**Caenorhabditis elegans gst-38 (Glutathione S-Transferase) [O45451]**

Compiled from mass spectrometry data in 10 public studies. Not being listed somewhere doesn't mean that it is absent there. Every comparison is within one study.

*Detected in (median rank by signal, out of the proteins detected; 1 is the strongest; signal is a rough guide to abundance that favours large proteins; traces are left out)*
whole body	no. 1800 of 5100 (3 studies, 1100 to 2200)
young adult	no. 2100 of 5200 (2 studies, 1800 to 2500)
whole animal	no. 2500 of 6000 (1 study)
gonad	no. 1900 of 2700 (1 study)
larva	no. 2100 of 3300 (1 study)

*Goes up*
UV-B (60 mJ/cm2, 6 h) vs mock treatment [whole L1 larvae of Caenorhabditis elegans lin-52(n771) mutants]: 2× (n=5)
Pseudomonas aeruginosa PA14 infection vs E. coli OP50 in wild-type worms [whole adult Caenorhabditis elegans wild-type N2 worms]: quantified only in N2 PA14 (n=5)
Pseudomonas aeruginosa PA14 infection vs E. coli OP50 in npr-8 mutant worms [whole adult Caenorhabditis elegans npr-8 mutant worms]: quantified only in npr-8 PA14 (n=5)
cisplatin (300 ug/ml, 6 h) vs untreated [1-day-old adult Caenorhabditis elegans wild-type worms]: 5.8× (n=4)
cisplatin (300 ug/ml, 6 h) vs untreated, in sek-1 mutants [1-day-old adult Caenorhabditis elegans sek-1 mutant worms]: 4.2× (n=4)

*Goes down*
lin-52(n771) mutant vs wild type, both mock-treated [whole L1 larvae of Caenorhabditis elegans]: 1.6× (n=5)
day 15 vs day 1 of adulthood, wild type [whole adult C. elegans worms]: 2.7× (n=4)
ncl-1 RNAi vs control RNAi at adult day 6 [whole adult Caenorhabditis elegans worms fed E. coli HT115]: 3.2× (n=5)